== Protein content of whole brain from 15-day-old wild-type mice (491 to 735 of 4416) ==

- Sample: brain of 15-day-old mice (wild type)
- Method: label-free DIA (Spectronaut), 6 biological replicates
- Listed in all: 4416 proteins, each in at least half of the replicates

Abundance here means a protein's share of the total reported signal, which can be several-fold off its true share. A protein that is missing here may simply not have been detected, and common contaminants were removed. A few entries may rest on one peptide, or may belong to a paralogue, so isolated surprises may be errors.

- Ppid – Peptidyl-prolyl cis-trans isomerase D — 0.036%
- Slc25a22 – Mitochondrial glutamate carrier 1 — 0.036%
- Srsf2 – Serine/arginine-rich splicing factor 2 — 0.036%
- Crip2 – Cysteine-rich protein 2 — 0.036%
- Dnm3 – Dynamin-3 — 0.036%
- Copa – Coatomer subunit alpha — 0.036%
- Psmb2 – Proteasome subunit beta type-2 — 0.036%
- Gnaz – Guanine nucleotide-binding protein G(z) subunit alpha — 0.036%
- H3-5/H3c1/H3c2/… – Histone H3.3C — 0.036%
- Rpl3 – Large ribosomal subunit protein uL3 — 0.036%
- Sv2b – Synaptic vesicle glycoprotein 2B — 0.036%
- Aco1 – Cytoplasmic aconitate hydratase — 0.036%
- Sh3bgrl3 – SH3 domain-binding glutamic acid-rich-like protein 3 — 0.035%
- Ahcy – Adenosylhomocysteinase — 0.035%
- Rps15a – Small ribosomal subunit protein uS8 — 0.035%
- Ank2 – Ankyrin-2 — 0.035%
- Pgp – Glycerol-3-phosphate phosphatase — 0.035%
- Dbnl – Drebrin-like protein — 0.035%
- Dctn3 – Dynactin subunit 3 — 0.035%
- Rps28 – Small ribosomal subunit protein eS28 — 0.035%
- Pitpna – Phosphatidylinositol transfer protein alpha isoform — 0.035%
- Eif2s1 – Eukaryotic translation initiation factor 2 subunit 1 — 0.035%
- Cops4 – COP9 signalosome complex subunit 4 — 0.034%
- Hmgb1 – High mobility group protein B1 — 0.034%
- Bpnt1 – 3'(2'),5'-bisphosphate nucleotidase 1 — 0.034%
- Pfkp – ATP-dependent 6-phosphofructokinase, platelet type — 0.034%
- Hadha – Trifunctional enzyme subunit alpha, mitochondrial — 0.034%
- Cyrib – CYFIP-related Rac1 interactor B — 0.034%
- Hnrnpa1 – Heterogeneous nuclear ribonucleoprotein A1 — 0.034%
- Srsf7 – Serine/arginine-rich splicing factor 7 — 0.034%
- Rpl4 – Large ribosomal subunit protein uL4 — 0.034%
- Cadm3 – Cell adhesion molecule 3 — 0.034%
- Strn4 – Striatin-4 — 0.034%
- Psmd13 – 26S proteasome non-ATPase regulatory subunit 13 — 0.034%
- Timm9 – Mitochondrial import inner membrane translocase subunit Tim9 — 0.034%
- Atic – Bifunctional purine biosynthesis protein ATIC — 0.034%
- Tollip – Toll-interacting protein — 0.034%
- Map2k1 – Dual specificity mitogen-activated protein kinase kinase 1 — 0.034%
- Rps7 – Small ribosomal subunit protein eS7 — 0.034%
- Npm1 – Nucleophosmin — 0.034%
- Mt3 – Metallothionein-3 — 0.033%
- Txnl1 – Thioredoxin-like protein 1 — 0.033%
- Comt – Catechol O-methyltransferase — 0.033%
- Ndufs3 – NADH dehydrogenase [ubiquinone] iron-sulfur protein 3, mitochondrial — 0.033%
- Slc1a3 – Excitatory amino acid transporter 1 — 0.033%
- Camk4 – Calcium/calmodulin-dependent protein kinase type IV — 0.033%
- Rac1 – Ras-related C3 botulinum toxin substrate 1 — 0.033%
- Hsd17b4 – Peroxisomal multifunctional enzyme type 2 — 0.033%
- Adh5 – Alcohol dehydrogenase class-3 — 0.032%
- Ppp1ca – Serine/threonine-protein phosphatase PP1-alpha catalytic subunit — 0.032%
- Atox1 – Copper transport protein ATOX1 — 0.032%
- Rps11 – Small ribosomal subunit protein uS17 — 0.032%
- Esd – S-formylglutathione hydrolase — 0.032%
- Pspc1 – Paraspeckle component 1 — 0.032%
- Ndufa10 – NADH dehydrogenase [ubiquinone] 1 alpha subcomplex subunit 10, mitochondrial — 0.032%
- Dpp6 – A-type potassium channel modulatory protein DPP6 — 0.032%
- Pgls – 6-phosphogluconolactonase — 0.032%
- Canx – Calnexin — 0.031%
- Gsto1 – Glutathione S-transferase omega-1 — 0.031%
- Rasal1 – RasGAP-activating-like protein 1 — 0.031%
- Rpl8 – Large ribosomal subunit protein uL2 — 0.031%
- Rpl23 – Large ribosomal subunit protein uL14 — 0.031%
- Mapre2 – Microtubule-associated protein RP/EB family member 2 — 0.031%
- Pdia6 – Protein disulfide-isomerase A6 — 0.031%
- Ppp1r9b – Neurabin-2 — 0.031%
- Pgd – 6-phosphogluconate dehydrogenase, decarboxylating — 0.031%
- Cntnap1 – Contactin-associated protein 1 — 0.031%
- Gsk3b – Glycogen synthase kinase-3 beta — 0.031%
- Hnrnph1 – Heterogeneous nuclear ribonucleoprotein H — 0.031%
- Hnrnpa3 – Heterogeneous nuclear ribonucleoprotein A3 — 0.031%
- Rtn3 – Reticulon-3 — 0.031%
- Arcn1 – Coatomer subunit delta — 0.031%
- Ndufv2 – NADH dehydrogenase [ubiquinone] flavoprotein 2, mitochondrial — 0.031%
- Nudc – Nuclear migration protein nudC — 0.031%
- Hadhb – Trifunctional enzyme subunit beta, mitochondrial — 0.031%
- Psmc4 – 26S proteasome regulatory subunit 6B — 0.031%
- Ca2 – Carbonic anhydrase 2 — 0.03%
- Pacs1 – Phosphofurin acidic cluster sorting protein 1 — 0.03%
- Eif3b – Eukaryotic translation initiation factor 3 subunit B — 0.03%
- Srm – Spermidine synthase — 0.03%
- Strn – Striatin — 0.03%
- Abi2 – Abl interactor 2 — 0.03%
- Rps10 – Small ribosomal subunit protein eS10 — 0.03%
- Ndufb10 – NADH dehydrogenase [ubiquinone] 1 beta subcomplex subunit 10 — 0.03%
- Hpca – Neuron-specific calcium-binding protein hippocalcin — 0.03%
- Lancl2 – LanC-like protein 2 — 0.03%
- Ndufa12 – NADH dehydrogenase [ubiquinone] 1 alpha subcomplex subunit 12 — 0.03%
- Iqsec1 – IQ motif and SEC7 domain-containing protein 1 — 0.03%
- Vcl – Vinculin — 0.03%
- Hprt1 – Hypoxanthine-guanine phosphoribosyltransferase — 0.029%
- Trim2 – Tripartite motif-containing protein 2 — 0.029%
- Efhd2 – EF-hand domain-containing protein D2 — 0.029%
- Xpnpep1 – Xaa-Pro aminopeptidase 1 — 0.029%
- Get3 – ATPase GET3 — 0.029%
- Sub1 – Activated RNA polymerase II transcriptional coactivator p15 — 0.029%
- Plxna1 – Plexin-A1 — 0.029%
- Sgta – Small glutamine-rich tetratricopeptide repeat-containing protein alpha — 0.029%
- Septin8 – Septin-8 — 0.029%
- Cdh13 – Cadherin-13 — 0.028%
- Ccar2 – Cell cycle and apoptosis regulator protein 2 — 0.028%
- Sec31a – Protein transport protein Sec31A — 0.028%
- Nono – Non-POU domain-containing octamer-binding protein — 0.028%
- Aplp1 – Amyloid beta precursor like protein 1 — 0.028%
- Uqcrh – Cytochrome b-c1 complex subunit 6, mitochondrial — 0.028%
- Rps26 – Small ribosomal subunit protein eS26 — 0.028%
- Astn1 – Astrotactin-1 — 0.028%
- Coro1b – Coronin-1B — 0.028%
- Cyria – CYFIP-related Rac1 interactor A — 0.028%
- Nudt3 – Diphosphoinositol polyphosphate phosphohydrolase 1 — 0.028%
- Rps16 – Small ribosomal subunit protein uS9 — 0.028%
- Srsf5 – Serine/arginine-rich splicing factor 5 — 0.028%
- Paics – Bifunctional phosphoribosylaminoimidazole carboxylase/phosphoribosylaminoimidazole succinocarboxamide synthetase — 0.028%
- Dnpep – Aspartyl aminopeptidase — 0.028%
- Cycs – Cytochrome c, somatic — 0.028%
- Cd200 – OX-2 membrane glycoprotein — 0.028%
- Arhgef2 – Rho guanine nucleotide exchange factor 2 — 0.027%
- Ndufs2 – NADH dehydrogenase [ubiquinone] iron-sulfur protein 2, mitochondrial — 0.027%
- Pgrmc1 – Membrane-associated progesterone receptor component 1 — 0.027%
- Strap – Serine-threonine kinase receptor-associated protein — 0.027%
- Uba3 – NEDD8-activating enzyme E1 catalytic subunit — 0.027%
- Psma2 – Proteasome subunit alpha type-2 — 0.027%
- Rps5 – Small ribosomal subunit protein uS7 — 0.027%
- Arf3/Arf1 – ADP-ribosylation factor 3 — 0.027%
- Csnk1a1 – Casein kinase I isoform alpha — 0.027%
- Bin1 – Myc box-dependent-interacting protein 1 — 0.027%
- Rpl31 – Large ribosomal subunit protein eL31 — 0.027%
- Etfb – Electron transfer flavoprotein subunit beta — 0.027%
- Rab10 – Ras-related protein Rab-10 — 0.027%
- Dnaja1 – DnaJ homolog subfamily A member 1 — 0.027%
- Caprin1 – Caprin-1 — 0.027%
- Hgs – Hepatocyte growth factor-regulated tyrosine kinase substrate — 0.027%
- Rpl13 – Large ribosomal subunit protein eL13 — 0.027%
- Flot2 – Flotillin-2 — 0.027%
- Pitpnm1 – Membrane-associated phosphatidylinositol transfer protein 1 — 0.027%
- Wars1 – Tryptophan--tRNA ligase, cytoplasmic — 0.026%
- Wdr47 – WD repeat-containing protein 47 — 0.026%
- Septin6 – Septin-6 — 0.026%
- Fkbp4 – Peptidyl-prolyl cis-trans isomerase FKBP4 — 0.026%
- Psmd14 – 26S proteasome non-ATPase regulatory subunit 14 — 0.026%
- Ctsb – Cathepsin B — 0.026%
- Cse1l – Exportin-2 — 0.026%
- Sec23a – Protein transport protein Sec23A — 0.026%
- Qdpr – Dihydropteridine reductase — 0.026%
- Pcmt1 – Protein-L-isoaspartate(D-aspartate) O-methyltransferase — 0.026%
- Hyou1 – Hypoxia up-regulated protein 1 — 0.026%
- Erh – Enhancer of rudimentary homolog — 0.026%
- Bcas1 – Breast carcinoma-amplified sequence 1 homolog — 0.026%
- Acot7 – Cytosolic acyl coenzyme A thioester hydrolase — 0.026%
- Calb2 – Calretinin — 0.026%
- Atp6v1f – V-type proton ATPase subunit F — 0.026%
- Shank1 – SH3 and multiple ankyrin repeat domains protein 1 — 0.026%
- Ndufa7 – NADH dehydrogenase [ubiquinone] 1 alpha subcomplex subunit 7 — 0.026%
- Ranbp1 – Ran-specific GTPase-activating protein — 0.026%
- Gng3 – Guanine nucleotide-binding protein G(I)/G(S)/G(O) subunit gamma-3 — 0.026%
- Gstp1 – Glutathione S-transferase P 1 — 0.026%
- Sri – Sorcin — 0.026%
- Ppp5c – Serine/threonine-protein phosphatase 5 — 0.025%
- Stxbp1 – Syntaxin-binding protein 1 — 0.025%
- Vamp2 – Vesicle-associated membrane protein 2 — 0.025%
- Arpc5l – Actin-related protein 2/3 complex subunit 5-like protein — 0.025%
- Lta4h – Leukotriene A-4 hydrolase — 0.025%
- Upf1 – Regulator of nonsense transcripts 1 — 0.025%
- Rab2a – Ras-related protein Rab-2A — 0.025%
- Ehd3 – EH domain-containing protein 3 — 0.025%
- Ppme1 – Protein phosphatase methylesterase 1 — 0.025%
- Cfl2 – Cofilin-2 — 0.025%
- Tst – Thiosulfate sulfurtransferase — 0.025%
- Txn – Thioredoxin — 0.025%
- Pin1 – Peptidyl-prolyl cis-trans isomerase NIMA-interacting 1 — 0.025%
- Pak1 – Serine/threonine-protein kinase PAK 1 — 0.025%
- Hmgcs1 – Hydroxymethylglutaryl-CoA synthase, cytoplasmic — 0.025%
- Appl1 – DCC-interacting protein 13-alpha — 0.025%
- Ppp2r2a – Serine/threonine-protein phosphatase 2A 55 kDa regulatory subunit B alpha isoform — 0.025%
- Dpp3 – Dipeptidyl peptidase 3 — 0.025%
- Csnk2a1 – Casein kinase II subunit alpha — 0.025%
- Idh2 – Isocitrate dehydrogenase [NADP], mitochondrial — 0.025%
- Psmd3 – 26S proteasome non-ATPase regulatory subunit 3 — 0.025%
- Brk1 – Protein BRICK1 — 0.025%
- Slc25a11 – Mitochondrial 2-oxoglutarate/malate carrier protein — 0.025%
- Slc6a1 – Sodium- and chloride-dependent GABA transporter 1 — 0.025%
- Gdap1l1 – Ganglioside-induced differentiation-associated protein 1-like 1 — 0.025%
- Ctsd – Cathepsin D — 0.025%
- Mars1 – Methionine--tRNA ligase, cytoplasmic — 0.024%
- Gstm5 – Glutathione S-transferase Mu 5 — 0.024%
- Ndufa2 – NADH dehydrogenase [ubiquinone] 1 alpha subcomplex subunit 2 — 0.024%
- Lars1 – Leucine--tRNA ligase, cytoplasmic — 0.024%
- Snx1 – Sorting nexin-1 — 0.024%
- Clu – Clusterin — 0.024%
- Plppr4 – Phospholipid phosphatase-related protein type 4 — 0.024%
- Slc1a2 – Excitatory amino acid transporter 2 — 0.024%
- Lancl1 – Glutathione S-transferase LANCL1 — 0.024%
- Kif5b – Kinesin-1 heavy chain — 0.024%
- Rpl23a – Large ribosomal subunit protein uL23 — 0.024%
- Kctd12 – BTB/POZ domain-containing protein KCTD12 — 0.024%
- Gsn – Gelsolin — 0.023%
- Scp2 – Sterol carrier protein 2 — 0.023%
- Adss2 – Adenylosuccinate synthetase isozyme 2 — 0.023%
- Lrpprc – Leucine-rich PPR motif-containing protein, mitochondrial — 0.023%
- Trim3 – Tripartite motif-containing protein 3 — 0.023%
- Iars1 – Isoleucine--tRNA ligase, cytoplasmic — 0.023%
- Ube2m – NEDD8-conjugating enzyme Ubc12 — 0.023%
- Rars1 – Arginine--tRNA ligase, cytoplasmic — 0.023%
- Eif3e – Eukaryotic translation initiation factor 3 subunit E — 0.023%
- Rpl35a – Large ribosomal subunit protein eL33 — 0.023%
- Itpka – Inositol-trisphosphate 3-kinase A — 0.023%
- Tfrc – Transferrin receptor protein 1 — 0.023%
- Snx3 – Sorting nexin-3 — 0.023%
- Rps13 – Small ribosomal subunit protein uS15 — 0.023%
- Grin2b – Glutamate receptor ionotropic, NMDA 2B — 0.023%
- Hspa2 – Heat shock-related 70 kDa protein 2 — 0.023%
- Farp1 – FERM, ARHGEF and pleckstrin domain-containing protein 1 — 0.023%
- Rpl27 – Large ribosomal subunit protein eL27 — 0.023%
- Cisd1 – CDGSH iron-sulfur domain-containing protein 1 — 0.023%
- Lap3 – Cytosol aminopeptidase — 0.023%
- Numa1 – Nuclear mitotic apparatus protein 1 — 0.023%
- Actr1b – Beta-centractin — 0.023%
- Ncald – Neurocalcin-delta — 0.023%
- Diras2 – GTP-binding protein Di-Ras2 — 0.023%
- Ap1g1 – AP-1 complex subunit gamma-1 — 0.023%
- Anxa7 – Annexin A7 — 0.023%
- Septin2 – Septin-2 — 0.023%
- Rps17 – Small ribosomal subunit protein eS17 — 0.022%
- Stub1 – E3 ubiquitin-protein ligase CHIP — 0.022%
- Grm2 – Metabotropic glutamate receptor 2 — 0.022%
- Slc6a11 – Sodium- and chloride-dependent GABA transporter 3 — 0.022%
- Sugt1 – Protein SGT1 homolog — 0.022%
- Prkar2a – cAMP-dependent protein kinase type II-alpha regulatory subunit — 0.022%
- Alcam – CD166 antigen — 0.022%
- NEDD8 – Ubiquitin-like protein NEDD8 — 0.022%
- Rpl27a – Large ribosomal subunit protein uL15 — 0.022%
- Upf2 – Regulator of nonsense transcripts 2 — 0.022%
- Spr – Sepiapterin reductase — 0.022%
- Sptan1 – Spectrin alpha chain, non-erythrocytic 1 — 0.022%
- Psma7 – Proteasome subunit alpha type-7 — 0.022%
- Usp14 – Ubiquitin carboxyl-terminal hydrolase 14 — 0.022%
- Tjp1 – Tight junction protein 1 — 0.022%
- Map4 – Microtubule-associated protein 4 — 0.022%
- Nlgn3 – Neuroligin-3 — 0.022%
- Acsl6 – Long-chain-fatty-acid--CoA ligase 6 — 0.022%
- Oat – Ornithine aminotransferase, mitochondrial — 0.022%
- Me1 – NADP-dependent malic enzyme — 0.022%
- Arf5 – ADP-ribosylation factor 5 — 0.022%
- Blmh – Bleomycin hydrolase — 0.022%
- Hexb – Beta-hexosaminidase subunit beta — 0.022%
- Cdk5 – Cyclin-dependent kinase 5 — 0.022%